**Protein abundance in human HT1080 fibrosarcoma cells, parental and SMG7-knockout lines combined [1-335 of 5030]**

Whole-cell lysates of the human fibrosarcoma cell line HT1080 were analysed after SILAC labelling. The material combines parental cells and clones in which SMG7 was knocked out. SMG7 is a factor of nonsense-mediated mRNA decay (NMD), the pathway that degrades mRNAs with premature stop codons and also many normal transcripts. Light- and heavy-labelled lysates of two lines were mixed, separated on a gel and cut into slices before LC-MS/MS.

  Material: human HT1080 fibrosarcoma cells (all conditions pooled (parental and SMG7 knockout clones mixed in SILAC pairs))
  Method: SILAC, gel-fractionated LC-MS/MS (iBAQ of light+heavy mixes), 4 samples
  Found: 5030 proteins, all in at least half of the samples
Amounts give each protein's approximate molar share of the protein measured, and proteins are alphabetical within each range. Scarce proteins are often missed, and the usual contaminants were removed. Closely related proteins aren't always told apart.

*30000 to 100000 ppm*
  ACTG1 (Actin, cytoplasmic 2) [P63261]

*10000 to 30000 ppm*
  EEF1A1/EEF1A1P5 (Elongation factor 1-alpha 1) [P68104]
  ENO1 (Alpha-enolase) [P06733]
  GAPDH (Glyceraldehyde-3-phosphate dehydrogenase) [P04406]
  H2AC20/H2AC18 (Histone H2A type 2-C) [Q16777]
  H2BC4 (Histone H2B type 1-C/E/F/G/I) [P62807]
  H3C1/H3-3A/H3-4/… (Histone H3.1) [P68431]
  H4C1 (Histone H4) [P62805]
  PKM (Pyruvate kinase PKM) [P14618]
  RPS27A/UBB/UBC (Ubiquitin-ribosomal protein eS31 fusion protein) [P62979]
  TUBA1B (Tubulin alpha-1B chain) [P68363]
  TUBB4B (Tubulin beta-4B chain) [P68371]
  VIM (Vimentin) [P08670]

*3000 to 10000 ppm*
  ALDOA (Fructose-bisphosphate aldolase A) [P04075]
  ANXA1 (Annexin A1) [P04083]
  ANXA2/ANXA2P2 (Annexin A2) [P07355]
  CFL1 (Cofilin-1) [P23528]
  DHRS2 (Dehydrogenase/reductase SDR family member 2, mitochondrial) [Q13268]
  EEF2 (Elongation factor 2) [P13639]
  EIF4A1 (Eukaryotic initiation factor 4A-I) [P60842]
  FKBP1A (Peptidyl-prolyl cis-trans isomerase FKBP1A) [P62942]
  HMGB1/HMGB1P1 (High mobility group protein B1) [P09429]
  HNRNPA1/HNRNPA1L2 (Heterogeneous nuclear ribonucleoprotein A1) [P09651]
  HNRNPA2B1 (Heterogeneous nuclear ribonucleoproteins A2/B1) [P22626]
  HSP90AA1 (Heat shock protein HSP 90-alpha) [P07900]
  HSP90AB1 (Heat shock protein HSP 90-beta) [P08238]
  HSPA5 (Endoplasmic reticulum chaperone BiP) [P11021]
  HSPA8 (Heat shock cognate 71 kDa protein) [P11142]
  HSPD1 (60 kDa heat shock protein, mitochondrial) [P10809]
  LDHA (L-lactate dehydrogenase A chain) [P00338]
  LGALS1 (Galectin-1) [P09382]
  LMNA (Prelamin-A/C) [P02545]
  NPM1 (Nucleophosmin) [P06748]
  PFN1 (Profilin-1) [P07737]
  PPIA (Peptidyl-prolyl cis-trans isomerase A) [P62937]
  PRDX1 (Peroxiredoxin-1) [Q06830]
  RPS14 (Small ribosomal subunit protein uS11) [P62263]
  RPS20 (Small ribosomal subunit protein uS10) [P60866]
  RPS8 (Small ribosomal subunit protein eS8) [P62241]
  RPSA (Small ribosomal subunit protein uS2) [P08865]
  TKT (Transketolase) [P29401]
  TPI1 (Triosephosphate isomerase) [P60174]
  TPM3 (Tropomyosin alpha-3 chain) [P06753]
  TUBB (Tubulin beta chain) [P07437]
  YWHAZ (14-3-3 protein zeta/delta) [P63104]

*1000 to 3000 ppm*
  ACTC1/ACTA1 (Actin, alpha cardiac muscle 1) [P68032]
  ACTN4 (Alpha-actinin-4) [O43707]
  ACTR3 (Actin-related protein 3) [P61158]
  ANXA5 (Annexin A5) [P08758]
  ARF1/ARF3 (ADP-ribosylation factor 1) [P84077]
  ARHGDIA (Rho GDP-dissociation inhibitor 1) [P52565]
  ARL6IP1 (ADP-ribosylation factor-like protein 6-interacting protein 1) [Q15041]
  ATP5F1A (ATP synthase F(1) complex subunit alpha, mitochondrial) [P25705]
  ATP5F1B (ATP synthase F(1) complex subunit beta, mitochondrial) [P06576]
  CALR (Calreticulin) [P27797]
  CAP1 (Adenylyl cyclase-associated protein 1) [Q01518]
  CCT2 (T-complex protein 1 subunit beta) [P78371]
  CCT3 (T-complex protein 1 subunit gamma) [P49368]
  CCT5 (T-complex protein 1 subunit epsilon) [P48643]
  CCT6A (T-complex protein 1 subunit zeta) [P40227]
  CLIC1 (Chloride intracellular channel protein 1) [O00299]
  CYCS (Cytochrome c) [P99999]
  DBI (Acyl-CoA-binding protein) [P07108]
  EEF1D (Elongation factor 1-delta) [P29692]
  EEF1G (Elongation factor 1-gamma) [P26641]
  EIF5A/EIF5AL1 (Eukaryotic translation initiation factor 5A-1) [P63241]
  FAU (Ubiquitin-like FUBI-ribosomal protein eS30 fusion protein) [P62861]
  FLNA (Filamin-A) [P21333]
  FTL (Ferritin light chain) [P02792]
  GPI (Glucose-6-phosphate isomerase) [P06744]
  GSTO1 (Glutathione S-transferase omega-1) [P78417]
  GSTP1 (Glutathione S-transferase P) [P09211]
  H1-4/H1-3 (Histone H1.4) [P10412]
  H2AC25 (Histone H2A type 3) [Q7L7L0]
  H2BC21 (Histone H2B type 2-E) [Q16778]
  HINT1 (Adenosine 5'-monophosphoramidase HINT1) [P49773]
  HMGA1 (High mobility group protein HMG-I/HMG-Y) [P17096]
  HNRNPA3 (Heterogeneous nuclear ribonucleoprotein A3) [P51991]
  HNRNPC (Heterogeneous nuclear ribonucleoproteins C1/C2) [P07910]
  HNRNPD (Heterogeneous nuclear ribonucleoprotein D0) [Q14103]
  HNRNPH1 (Heterogeneous nuclear ribonucleoprotein H) [P31943]
  HNRNPK (Heterogeneous nuclear ribonucleoprotein K) [P61978]
  HNRNPU (Heterogeneous nuclear ribonucleoprotein U) [Q00839]
  HSP90B1 (Endoplasmin) [P14625]
  HSPA9 (Stress-70 protein, mitochondrial) [P38646]
  HSPE1 (10 kDa heat shock protein, mitochondrial) [P61604]
  LDHB (L-lactate dehydrogenase B chain) [P07195]
  MDH2 (Malate dehydrogenase, mitochondrial) [P40926]
  MIF (Macrophage migration inhibitory factor) [P14174]
  MSN (Moesin) [P26038]
  MT2A/MT1X/MT1G (Metallothionein-2) [P02795]
  MYH9 (Myosin-9) [P35579]
  MYL6 (Myosin light polypeptide 6) [P60660]
  NCL (Nucleolin) [P19338]
  NME2 (Nucleoside diphosphate kinase B) [P22392]
  P4HB (Protein disulfide-isomerase) [P07237]
  PCBP1 (Poly(rC)-binding protein 1) [Q15365]
  PDIA3 (Protein disulfide-isomerase A3) [P30101]
  PDIA6 (Protein disulfide-isomerase A6) [Q15084]
  PGAM1 (Phosphoglycerate mutase 1) [P18669]
  PGK1 (Phosphoglycerate kinase 1) [P00558]
  PPIB (Peptidyl-prolyl cis-trans isomerase B) [P23284]
  RAB7A (Ras-related protein Rab-7a) [P51149]
  RAC2 (Ras-related C3 botulinum toxin substrate 2) [P15153]
  RACK1 (Small ribosomal subunit protein RACK1) [P63244]
  RAN (GTP-binding nuclear protein Ran) [P62826]
  RHOA (Transforming protein RhoA) [P61586]
  RPL10A (Large ribosomal subunit protein uL1) [P62906]
  RPL11 (Large ribosomal subunit protein uL5) [P62913]
  RPL12 (Large ribosomal subunit protein uL11) [P30050]
  RPL13 (Large ribosomal subunit protein eL13) [P26373]
  RPL13A (Large ribosomal subunit protein uL13) [P40429]
  RPL14 (Large ribosomal subunit protein eL14) [P50914]
  RPL15 (Large ribosomal subunit protein eL15) [P61313]
  RPL17 (Large ribosomal subunit protein uL22) [P18621]
  RPL18 (Large ribosomal subunit protein eL18) [Q07020]
  RPL18A (Large ribosomal subunit protein eL20) [Q02543]
  RPL21 (Large ribosomal subunit protein eL21) [P46778]
  RPL22 (Large ribosomal subunit protein eL22) [P35268]
  RPL23 (Large ribosomal subunit protein uL14) [P62829]
  RPL23A (Large ribosomal subunit protein uL23) [P62750]
  RPL24 (Large ribosomal subunit protein eL24) [P83731]
  RPL26 (Large ribosomal subunit protein uL24) [P61254]
  RPL27 (Large ribosomal subunit protein eL27) [P61353]
  RPL27A (Large ribosomal subunit protein uL15) [P46776]
  RPL28 (Large ribosomal subunit protein eL28) [P46779]
  RPL29 (Large ribosomal subunit protein eL29) [P47914]
  RPL3 (Large ribosomal subunit protein uL3) [P39023]
  RPL30 (Large ribosomal subunit protein eL30) [P62888]
  RPL31 (Large ribosomal subunit protein eL31) [P62899]
  RPL34 (Large ribosomal subunit protein eL34) [P49207]
  RPL35 (Large ribosomal subunit protein uL29) [P42766]
  RPL36 (Large ribosomal subunit protein eL36) [Q9Y3U8]
  RPL37A (Large ribosomal subunit protein eL43) [P61513]
  RPL38 (Large ribosomal subunit protein eL38) [P63173]
  RPL39P5/RPL39 (Putative ribosomal protein eL39-like 5) [Q59GN2]
  RPL4 (Large ribosomal subunit protein uL4) [P36578]
  RPL5 (Large ribosomal subunit protein uL18) [P46777]
  RPL6 (Large ribosomal subunit protein eL6) [Q02878]
  RPL7 (Large ribosomal subunit protein uL30) [P18124]
  RPL7A (Large ribosomal subunit protein eL8) [P62424]
  RPL8 (Large ribosomal subunit protein uL2) [P62917]
  RPLP0/RPLP0P6 (Large ribosomal subunit protein uL10) [P05388]
  RPLP1 (Large ribosomal subunit protein P1) [P05386]
  RPLP2 (Large ribosomal subunit protein P2) [P05387]
  RPS10 (Small ribosomal subunit protein eS10) [P46783]
  RPS11 (Small ribosomal subunit protein uS17) [P62280]
  RPS12 (Small ribosomal subunit protein eS12) [P25398]
  RPS13 (Small ribosomal subunit protein uS15) [P62277]
  RPS15A (Small ribosomal subunit protein uS8) [P62244]
  RPS16 (Small ribosomal subunit protein uS9) [P62249]
  RPS17 (Small ribosomal subunit protein eS17) [P08708]
  RPS18 (Small ribosomal subunit protein uS13) [P62269]
  RPS19 (Small ribosomal subunit protein eS19) [P39019]
  RPS21 (Small ribosomal subunit protein eS21) [P63220]
  RPS23 (Small ribosomal subunit protein uS12) [P62266]
  RPS25 (Small ribosomal subunit protein eS25) [P62851]
  RPS26/RPS26P11 (Small ribosomal subunit protein eS26) [P62854]
  RPS27 (Small ribosomal subunit protein eS27) [P42677]
  RPS28 (Small ribosomal subunit protein eS28) [P62857]
  RPS3 (Small ribosomal subunit protein uS3) [P23396]
  RPS3A (Small ribosomal subunit protein eS1) [P61247]
  RPS4X (Small ribosomal subunit protein eS4, X isoform) [P62701]
  RPS5 (Small ribosomal subunit protein uS7) [P46782]
  RPS6 (Small ribosomal subunit protein eS6) [P62753]
  RPS7 (Small ribosomal subunit protein eS7) [P62081]
  RPS9 (Small ribosomal subunit protein uS4) [P46781]
  RTN4 (Reticulon-4) [Q9NQC3]
  S100A10 (Protein S100-A10) [P60903]
  S100A11 (Protein S100-A11) [P31949]
  S100A6 (Protein S100-A6) [P06703]
  SERPINB2 (Plasminogen activator inhibitor 2) [P05120]
  SET (Protein SET) [Q01105]
  SH3BGRL3 (SH3 domain-binding glutamic acid-rich-like protein 3) [Q9H299]
  SLC25A6 (ADP/ATP translocase 3) [P12236]
  SRSF3 (Serine/arginine-rich splicing factor 3) [P84103]
  TAGLN2 (Transgelin-2) [P37802]
  TALDO1 (Transaldolase) [P37837]
  TPM4 (Tropomyosin alpha-4 chain) [P67936]
  TPT1 (Translationally-controlled tumor protein) [P13693]
  TUFM (Elongation factor Tu, mitochondrial) [P49411]
  TXN (Thioredoxin) [P10599]
  VDAC1 (Non-selective voltage-gated ion channel VDAC1) [P21796]
  WDR1 (WD repeat-containing protein 1) [O75083]
  XRCC6 (X-ray repair cross-complementing protein 6) [P12956]
  YWHAE (14-3-3 protein epsilon) [P62258]
  YWHAQ (14-3-3 protein theta) [P27348]

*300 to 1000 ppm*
  ACOT7 (Cytosolic acyl coenzyme A thioester hydrolase) [O00154]
  ACTN1 (Alpha-actinin-1) [P12814]
  ACTR2 (Actin-related protein 2) [P61160]
  AHCY (Adenosylhomocysteinase) [P23526]
  AKR1B1 (Aldo-keto reductase family 1 member B1) [P15121]
  ANP32A (Acidic leucine-rich nuclear phosphoprotein 32 family member A) [P39687]
  ANP32B (Acidic leucine-rich nuclear phosphoprotein 32 family member B) [Q92688]
  ANPEP (Aminopeptidase N) [P15144]
  APEX1 (DNA repair nuclease/redox regulator APEX1) [P27695]
  ARPC2 (Actin-related protein 2/3 complex subunit 2) [O15144]
  ARPC3 (Actin-related protein 2/3 complex subunit 3) [O15145]
  ARPC4 (Actin-related protein 2/3 complex subunit 4) [P59998]
  ATOX1 (Copper transport protein ATOX1) [O00244]
  ATP5PO (ATP synthase peripheral stalk subunit OSCP, mitochondrial) [P48047]
  BOLA2 (BolA-like protein 2) [Q9H3K6]
  CACYBP (Calcyclin-binding protein) [Q9HB71]
  CALM1 (Calmodulin) [P62158]
  CALU (Calumenin) [O43852]
  CAPNS1 (Calpain small subunit 1) [P04632]
  CAPZA1 (F-actin-capping protein subunit alpha-1) [P52907]
  CAPZB (F-actin-capping protein subunit beta) [P47756]
  CBR1 (Carbonyl reductase [NADPH] 1) [P16152]
  CBX3 (Chromobox protein homolog 3) [Q13185]
  CCT4 (T-complex protein 1 subunit delta) [P50991]
  CCT7 (T-complex protein 1 subunit eta) [Q99832]
  CCT8 (T-complex protein 1 subunit theta) [P50990]
  CD44 (CD44 antigen) [P16070]
  CD59 (CD59 glycoprotein) [P13987]
  CDC37 (Hsp90 co-chaperone Cdc37) [Q16543]
  CKAP4 (Cytoskeleton-associated protein 4) [Q07065]
  CLTC (Clathrin heavy chain 1) [Q00610]
  CORO1C (Coronin-1C) [Q9ULV4]
  CS (Citrate synthase, mitochondrial) [O75390]
  CSRP1 (Cysteine and glycine-rich protein 1) [P21291]
  CSTB (Cystatin-B) [P04080]
  CTSB (Cathepsin B) [P07858]
  CTSD (Cathepsin D) [P07339]
  CYB5R3 (NADH-cytochrome b5 reductase 3) [P00387]
  DDT/DDTL (D-dopachrome decarboxylase) [P30046]
  DDX39B (Spliceosome RNA helicase DDX39B) [Q13838]
  DDX5 (Probable ATP-dependent RNA helicase DDX5) [P17844]
  DSTN (Destrin) [P60981]
  DYNLL2 (Dynein light chain 2, cytoplasmic) [Q96FJ2]
  EEF1B2 (Elongation factor 1-beta) [P24534]
  EIF2S3/EIF2S3B (Eukaryotic translation initiation factor 2 subunit 3) [P41091]
  EIF6 (Eukaryotic translation initiation factor 6) [P56537]
  ERH (Enhancer of rudimentary homolog) [P84090]
  FASN (Fatty acid synthase) [P49327]
  FDPS (Farnesyl pyrophosphate synthase) [P14324]
  FKBP3 (Peptidyl-prolyl cis-trans isomerase FKBP3) [Q00688]
  FSCN1 (Fascin) [Q16658]
  FTH1 (Ferritin heavy chain) [P02794]
  FUS (RNA-binding protein FUS) [P35637]
  G3BP1 (Ras GTPase-activating protein-binding protein 1) [Q13283]
  G6PD (Glucose-6-phosphate 1-dehydrogenase) [P11413]
  GDI2 (Rab GDP dissociation inhibitor beta) [P50395]
  GNB1 (Guanine nucleotide-binding protein G(I)/G(S)/G(T) subunit beta-1) [P62873]
  GOT2 (Aspartate aminotransferase, mitochondrial) [P00505]
  H2AZ2/H2AZ1 (Histone H2A.V) [Q71UI9]
  HMGB2 (High mobility group protein B2) [P26583]
  HNRNPF (Heterogeneous nuclear ribonucleoprotein F) [P52597]
  HNRNPL (Heterogeneous nuclear ribonucleoprotein L) [P14866]
  ILF2 (Interleukin enhancer-binding factor 2) [Q12905]
  IMPDH2 (Inosine-5'-monophosphate dehydrogenase 2) [P12268]
  LASP1 (LIM and SH3 domain protein 1) [Q14847]
  LCP1 (Plastin-2) [P13796]
  LRRC59 (Leucine-rich repeat-containing protein 59) [Q96AG4]
  MAPRE1 (Microtubule-associated protein RP/EB family member 1) [Q15691]
  MDH1 (Malate dehydrogenase, cytoplasmic) [P40925]
  MYL12A/MYL12B (Myosin regulatory light chain 12A) [P19105]
  NAP1L1 (Nucleosome assembly protein 1-like 1) [P55209]
  NARS1 (Asparagine--tRNA ligase, cytoplasmic) [O43776]
  NDRG1 (Protein NDRG1) [Q92597]
  NEDD8 (Ubiquitin-like protein NEDD8) [Q15843]
  NONO (Non-POU domain-containing octamer-binding protein) [Q15233]
  NQO1 (NAD(P)H dehydrogenase [quinone] 1) [P15559]
  NUDT5 (ADP-sugar pyrophosphatase) [Q9UKK9]
  PA2G4 (Proliferation-associated protein 2G4) [Q9UQ80]
  PABPC1 (Polyadenylate-binding protein 1) [P11940]
  PAICS (Bifunctional phosphoribosylaminoimidazole carboxylase/phosphoribosylaminoimidazole succinocarboxamide synthetase) [P22234]
  PARK7 (Parkinson disease protein 7) [Q99497]
  PCBP2 (Poly(rC)-binding protein 2) [Q15366]
  PCNA (Proliferating cell nuclear antigen) [P12004]
  PEBP1 (Phosphatidylethanolamine-binding protein 1) [P30086]
  PFKP (ATP-dependent 6-phosphofructokinase, platelet type) [Q01813]
  PFN2 (Profilin-2) [P35080]
  PGD (6-phosphogluconate dehydrogenase, decarboxylating) [P52209]
  PHB1 (Prohibitin 1) [P35232]
  PHB2 (Prohibitin-2) [Q99623]
  PLEC (Plectin) [Q15149]
  PPP1CA (Serine/threonine-protein phosphatase PP1-alpha catalytic subunit) [P62136]
  PRDX3 (Thioredoxin-dependent peroxide reductase, mitochondrial) [P30048]
  PRDX5 (Peroxiredoxin-5, mitochondrial) [P30044]
  PRDX6 (Peroxiredoxin-6) [P30041]
  PRKCSH (Glucosidase 2 subunit beta) [P14314]
  PSMA1 (Proteasome subunit alpha type-1) [P25786]
  PSMA3 (Proteasome subunit alpha type-3) [P25788]
  PSMA5 (Proteasome subunit alpha type-5) [P28066]
  PSMA6 (Proteasome subunit alpha type-6) [P60900]
  PSMA7 (Proteasome subunit alpha type-7) [O14818]
  PSMB1 (Proteasome subunit beta type-1) [P20618]
  PSMB2 (Proteasome subunit beta type-2) [P49721]
  PSMD11 (26S proteasome non-ATPase regulatory subunit 11) [O00231]
  PSMD4 (26S proteasome non-ATPase regulatory subunit 4) [P55036]
  PTBP1 (Polypyrimidine tract-binding protein 1) [P26599]
  PTGES3 (Prostaglandin E synthase 3) [Q15185]
  RAB1A (Ras-related protein Rab-1A) [P62820]
  RAB5C (Ras-related protein Rab-5C) [P51148]
  RANBP1 (Ran-specific GTPase-activating protein) [P43487]
  RPL10 (Large ribosomal subunit protein uL16) [P27635]
  RPL19 (Large ribosomal subunit protein eL19) [P84098]
  RPL32 (Large ribosomal subunit protein eL32) [P62910]
  RPL35A (Large ribosomal subunit protein eL33) [P18077]
  RPL9 (Large ribosomal subunit protein uL6) [P32969]
  RPN1 (Dolichyl-diphosphooligosaccharide--protein glycosyltransferase subunit 1) [P04843]
  RPS15 (Small ribosomal subunit protein uS19) [P62841]
  RPS2 (Small ribosomal subunit protein uS5) [P15880]
  RPS24 (Small ribosomal subunit protein eS24) [P62847]
  RPS29 (Small ribosomal subunit protein uS14) [P62273]
  SERBP1 (SERPINE1 mRNA-binding protein 1) [Q8NC51]
  SFPQ (Splicing factor, proline- and glutamine-rich) [P23246]
  SHMT2 (Serine hydroxymethyltransferase, mitochondrial) [P34897]
  SLC25A3 (Solute carrier family 25 member 3) [Q00325]
  SLC25A5 (ADP/ATP translocase 2) [P05141]
  SNRPD1 (Small nuclear ribonucleoprotein Sm D1) [P62314]
  SNRPD2 (Small nuclear ribonucleoprotein Sm D2) [P62316]
  SNRPD3 (Small nuclear ribonucleoprotein Sm D3) [P62318]
  SNRPE (Small nuclear ribonucleoprotein E) [P62304]
  SOD1 (Superoxide dismutase [Cu-Zn]) [P00441]
  SRSF7 (Serine/arginine-rich splicing factor 7) [Q16629]
  SSBP1 (Single-stranded DNA-binding protein, mitochondrial) [Q04837]
  STIP1 (Stress-induced-phosphoprotein 1) [P31948]
  STMN1 (Stathmin) [P16949]
  SUMO2 (Small ubiquitin-related modifier 2) [P61956]
  SYNCRIP (Heterogeneous nuclear ribonucleoprotein Q) [O60506]
  TBCA (Tubulin-specific chaperone A) [O75347]
  TCP1 (T-complex protein 1 subunit alpha) [P17987]
  TUBB2A (Tubulin beta-2A chain) [Q13885]
  TUBB3 (Tubulin beta-3 chain) [Q13509]
  TUBB6 (Tubulin beta-6 chain) [Q9BUF5]
  TXNDC5 (Thioredoxin domain-containing protein 5) [Q8NBS9]
  UBE2N/UBE2NL (Ubiquitin-conjugating enzyme E2 N) [P61088]
  VCP (Transitional endoplasmic reticulum ATPase) [P55072]
  VDAC2 (Non-selective voltage-gated ion channel VDAC2) [P45880]
  XRCC5 (X-ray repair cross-complementing protein 5) [P13010]
  YBX1 (Y-box-binding protein 1) [P67809]
  YWHAB (14-3-3 protein beta/alpha) [P31946]
  YWHAG (14-3-3 protein gamma) [P61981]

The most abundant proteins are the usual core of a proliferating cultured cell: cytoplasmic actin, tubulins, histones, ribosomal proteins, chaperones and the glycolytic enzymes GAPDH, pyruvate kinase, enolase, lactate dehydrogenase, aldolase and triosephosphate isomerase. Vimentin sits near the top, as expected for cells of mesenchymal origin, together with galectin-1 and annexins A1 and A2. Because the pooled material includes NMD-deficient knockout cells, levels of NMD-regulated proteins may differ from those in parental HT1080 alone.